Title: nhoA, Arylamine N-acetyltransferase, Escherichia coli

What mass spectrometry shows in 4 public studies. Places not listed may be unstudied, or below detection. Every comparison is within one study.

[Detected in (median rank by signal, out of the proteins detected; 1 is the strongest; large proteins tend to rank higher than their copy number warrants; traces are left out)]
- cultured cells [no. 1400 of 2300 (2 studies, 1200 to 1600)]
- biofilm [no. 1600 of 2400 (1 study)]

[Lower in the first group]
- Escherichia coli K-12 MG1655 cells grown in Gutnick minimal medium and nitrogen-starved for 24 h; hfq deletion vs wild type: 3.4× (n=3)